Title: Mus musculus ATPase family, AAA domain containing 2B (Atad2b)

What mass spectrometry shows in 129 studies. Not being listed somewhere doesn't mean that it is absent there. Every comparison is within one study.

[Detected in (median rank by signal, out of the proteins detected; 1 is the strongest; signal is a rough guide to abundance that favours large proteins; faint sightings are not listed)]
• thymus [no. 1000 of 8000 (1 study)]
• kidney abscess (Mus musculus with Staphylococcus aureus) [no. 710 of 2100 (1 study)]
• spleen B cells [no. 1300 of 5900 (2 studies, 1300 to 1400)]
• neocortex [no. 1300 of 5100 (1 study)]
• retina [no. 1200 of 3100 (5 studies, 1000 to 2000)]
• pancreas [no. 1900 of 7900 (1 study)]
• activated B cells [no. 2100 of 7800 (2 studies, 1700 to 2400)]
• blood progenitor cells [no. 2200 of 8300 (1 study)]
• primary neurons [no. 2500 of 9200 (1 study)]
• lymph node T cells [no. 2200 of 7000 (1 study)]
• Th2 cells [no. 2300 of 7200 (2 studies, 1900 to 2600)]
• T cells [no. 1900 of 5100 (2 studies, 1800 to 2000)]
• bone marrow inflammatory monocytes [no. 2200 of 6700 (1 study)]
• gastruloids [no. 1800 of 4400 (1 study)]
• bone marrow monocytes [no. 1800 of 4100 (1 study)]
• abscess interface (Mus musculus with Staphylococcus aureus) [no. 1300 of 2200 (1 study)]
• MH22a cells [no. 2300 of 6300 (1 study)]
• femur [no. 2300 of 6200 (1 study)]
• B cells [no. 2400 of 6800 (2 studies, 2200 to 2600)]
• embryonic stem cells [no. 2100 of 5000 (7 studies, 420 to 3300)]
• small intestine [no. 2100 of 5200 (1 study)]
• somites [no. 2700 of 7500 (1 study)]
• blood myeloid cells [no. 2400 of 6000 (1 study)]
• bone marrow neutrophils [no. 2100 of 4200 (1 study)]
• forearm bone [no. 2500 of 6400 (1 study)]
• preCFU-E bone marrow progenitors [no. 2100 of 4400 (1 study)]
• induced regulatory T cells [no. 2000 of 3800 (1 study)]
• anterior presomitic mesoderm [no. 2800 of 7500 (1 study)]
• preMegE bone marrow progenitors [no. 2100 of 4200 (1 study)]
• AML cells [no. 2500 of 5600 (1 study)]
• naive CD8+ T cells [no. 2300 of 4700 (2 studies)]
• pelvis [no. 2600 of 6100 (1 study)]
• posterior presomitic mesoderm [no. 2900 of 7400 (1 study)]
• CD8+ T cells [no. 2800 of 6900 (6 studies, 980 to 4300)]
• mast cells [no. 2800 of 6600 (1 study)]
• testis [no. 3200 of 8900 (2 studies, 2200 to 4300)]
• cerebellum [no. 2800 of 6500 (2 studies, 2600 to 3000)]
• spinal cord stem cell cultures [no. 2500 of 4900 (1 study)]
• neural stem cells [no. 2100 of 3400 (1 study)]
• ileum [no. 2800 of 6100 (1 study)]
• CD4+ T cells [no. 3000 of 7100 (6 studies, 2500 to 3600)]
• cytotoxic T cells [no. 2900 of 6700 (4 studies, 2800 to 3800)]
• lineage-negative bone marrow cells [no. 2300 of 4000 (1 study)]
• intestinal epithelial cells [no. 3200 of 7300 (1 study)]
• MIN6 cells [no. 3500 of 8300 (1 study)]
• spleen T cells [no. 2200 of 3300 (1 study)]
• bone marrow [no. 3400 of 7600 (2 studies, 3200 to 3500)]
• pluripotent stem cells [no. 3300 of 7000 (1 study)]
• kidney [no. 3400 of 7500 (4 studies, 2600 to 5000)]
• Ba/F3 cells [no. 2800 of 4900 (1 study)]
• lung neutrophils [no. 2600 of 4200 (1 study)]
• small intestine epithelium [no. 2800 of 4900 (1 study)]
• spleen [no. 3500 of 7500 (5 studies, 2800 to 4700)]
• cortical neurons [no. 3100 of 6000 (3 studies, 2300 to 3400)]
• large intestine [no. 3400 of 7300 (1 study)]
• head [no. 3100 of 5800 (1 study)]
• bone marrow-derived macrophages [no. 3500 of 7100 (2 studies, 2800 to 4100)]
• intestine [no. 3700 of 7800 (2 studies, 2500 to 4900)]
• blood basophils [no. 2600 of 3700 (1 study)]
• lung [no. 3700 of 7700 (4 studies, 2400 to 4600)]
• spinal cord neural stem cells [no. 3100 of 5400 (1 study)]
• hematopoietic progenitor cells [no. 3600 of 6600 (1 study)]
• embryo [no. 3400 of 5700 (1 study)]
• distal colon [no. 3500 of 6000 (1 study)]
• preosteoclasts [no. 3300 of 5600 (1 study)]
• heart [no. 3500 of 6000 (2 studies, 3100 to 4000)]
• marginal zone B cells [no. 3200 of 4900 (1 study)]
• splenic marginal zone B cells [no. 3200 of 4900 (1 study)]
• mIMCD-3 cells [no. 3200 of 4700 (1 study)]
• proximal colon [no. 3600 of 5900 (1 study)]
• colon [no. 3700 of 6100 (2 studies, 2100 to 5200)]
• mini-oocytes [no. 3700 of 6000 (1 study)]
• stomach [no. 4200 of 7700 (2 studies, 4100 to 4400)]
• fibroblasts [no. 4300 of 7900 (1 study)]
• liver [no. 3900 of 6700 (14 studies, middle half 3300 to 4200)]
• IMG microglial cells [no. 4300 of 7700 (2 studies, 3700 to 4900)]
• forebrain [no. 4300 of 7600 (1 study)]
• hepatocytes [no. 4200 of 7100 (2 studies, 3900 to 4600)]
• cancer-associated fibroblasts [no. 3700 of 5500 (1 study)]
• microglia [no. 4100 of 6700 (2 studies, 3900 to 4400)]
• glomeruli [no. 5100 of 9700 (1 study)]
• CGR8 cells [no. 4100 of 6000 (1 study)]
• splenic red pulp macrophages [no. 4300 of 6400 (1 study)]
• gonadal white adipocytes [no. 4700 of 7600 (1 study)]
• peritoneal macrophages [no. 4500 of 6800 (1 study)]
• brain [no. 5400 of 9200 (2 studies, 4300 to 6500)]
• hepatoma cells [no. 5400 of 8600 (1 study)]
• lung fibroblasts [no. 5000 of 7100 (1 study)]
• BV-2 cells [no. 5400 of 8100 (1 study)]
• embryonic fibroblasts [no. 5400 of 7700 (1 study)]

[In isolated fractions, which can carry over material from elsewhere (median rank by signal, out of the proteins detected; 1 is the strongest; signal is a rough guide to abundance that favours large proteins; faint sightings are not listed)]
• gonadal white adipocytes, culture medium [no. 170 of 6900 (1 study)]
• liver, pericentric heterochromatin [no. 210 of 2100 (1 study)]
• pluripotent stem cells, chromatin [no. 580 of 5600 (1 study)]
• embryonic stem cells, chromatin [no. 790 of 4200 (3 studies, 630 to 1300)]
• embryonic stem cells, nucleus [no. 770 of 3100 (1 study)]
• early differentiated embryonic stem cells, chromatin [no. 1100 of 4200 (1 study)]

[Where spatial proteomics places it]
• nucleus, including nuclear pore complex [cortical neurons]
• nuclear pore complex/nuclear [primary neurons]

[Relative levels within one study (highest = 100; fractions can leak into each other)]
• microglia 100, BV-2 cells 32, cultured microglia 21
• liver 100, kidney 84, brain 44
• small intestine 100, bone marrow 61, liver 59, large intestine 59, down to brain 32

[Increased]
• wild-type Citrobacter rodentium infection vs uninfected [intestinal epithelial cells isolated from the colon of mice]: 1.4x (n=2)

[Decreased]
• 4 weeks vs 1 week of age [brain of C57BL/6J mice]: quantified only in 1 week (n=9)
• CD3/CD28 stimulation for 48 h vs not stimulated, Foxk1 knockout [CD8+ T cells from wild-type mice]: 1.9x (n=4)
• 24 h of epiblast-like cell induction vs untreated [mouse embryonic stem cells (E14TG2a) differentiated towards epiblast-like cells]: 1.7x (n=4)
• 48 h of epiblast-like cell induction vs untreated [mouse embryonic stem cells (E14TG2a) differentiated towards epiblast-like cells]: 3.1x (n=4)
• 72 h of epiblast-like cell induction vs untreated [mouse embryonic stem cells (E14TG2a) differentiated towards epiblast-like cells]: 2.4x (n=4)
• epiblast-like stem cells (72 h) vs 2iL ground state [mouse E14Tg2a embryonic stem cells]: 1.5x (n=3)
• 2iL to serum/LIF for 3 days vs 2iL [mouse E14Tg2a embryonic stem cells]: 1.7x (n=3)
• 2iL to serum/LIF for 7 days vs 2iL [mouse E14Tg2a embryonic stem cells]: 1.7x (n=3)
• CHIR99021 only (PD0325901 withdrawn) for 1 day vs 2iL [mouse E14Tg2a embryonic stem cells]: 1.5x (n=3)
• 4 weeks vs 1 week of age [kidney of C57BL/6J mice]: 1.9x (n=10)
• IgE, IL-4 and IL-33 vs untreated [cultured primary mouse mast cells]: 1.8x (n=4)
• Ndufs4 knockout vs non-targeting control [allograft tumors of mouse melanoma cells grown in C57BL/6 mice]: 1.6x (n=4)

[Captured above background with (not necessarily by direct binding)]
• H3K9me3-targeted ProtA-Turbo vs IgG-targeted control, in Suv39h wild-type cells [streptavidin pull-downs after antibody-targeted ProtA-Turbo biotinylation in mouse embryonic stem cells]: 2.5x (n=2)
• ADNP-Avi-3xFLAG pull-down vs untagged control [streptavidin pull-downs from mouse embryonic stem cells]: quantified only in ADNP bait (n=3)

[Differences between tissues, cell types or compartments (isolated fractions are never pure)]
• kidney vs brain [Mus musculus]: 1.9x higher (n=2)
• abscess vs cortex, 4 days post infection [Mus musculus]: quantified only in Abscess 4 dpi (n=3)
• liver vs brain [Mus musculus]: 2.2x higher (n=2)
• lung vs liver, ZT7 [Mus musculus nuclear extract]: 5.8x lower (n=3)

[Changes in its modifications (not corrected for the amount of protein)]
• S1341 phosphorylation (E9Q166): JAK2 V617F vs wild-type JAK2, both untreated [mouse Ba/F3 pro-B cells expressing JAK2]: quantified only in WT untreated (n=4)
• S16 phosphorylation (E9Q166): HBSS starvation (1 h) vs fed DMEM, in ULK1-re-expressing cells [ULK1/ULK2 double knockout mouse embryonic fibroblasts]: 1.6x lower (n=5)
• S16 phosphorylation (E9Q166): 72 h of epiblast-like cell induction vs untreated [mouse embryonic stem cells (E14TG2a) differentiated towards epiblast-like cells]: 2.9x lower (n=4)
• S317 phosphorylation (E9Q166): chronic insulin vs untreated, both insulin-stimulated [mouse 3T3-L1 adipocytes differentiated in culture]: 2x lower (n=4)
• S317 phosphorylation (E9Q166): dexamethasone vs untreated, both insulin-stimulated [mouse 3T3-L1 adipocytes differentiated in culture]: 1.9x lower (n=4)
• S317 phosphorylation (E9Q166): TNF vs untreated, both insulin-stimulated [mouse 3T3-L1 adipocytes differentiated in culture]: 2x lower (n=4)
• S941 phosphorylation (E9Q166): quizartinib (1.5 h) vs untreated [mouse Ba/F3 cells expressing FLT3-ITD with the insertion in the juxtamembrane domain]: 2x higher (n=4)
• T1092 phosphorylation (E9Q166): etoposide (0.5 µM, 4 h) vs untreated [mouse embryonic stem cells grown in SILAC medium]: 2.9x lower (n=2)
• T1097 phosphorylation (E9Q166): 5 min of epiblast-like cell induction vs untreated [mouse embryonic stem cells (E14TG2a) differentiated towards epiblast-like cells]: 4.7x lower (n=4)
• T1097 phosphorylation (E9Q166): 72 h of epiblast-like cell induction vs untreated [mouse embryonic stem cells (E14TG2a) differentiated towards epiblast-like cells]: 2.3x lower (n=4)
• T1097 phosphorylation (E9Q166): etoposide (0.5 µM, 4 h) vs untreated [mouse embryonic stem cells grown in SILAC medium]: 1.6x lower (n=2)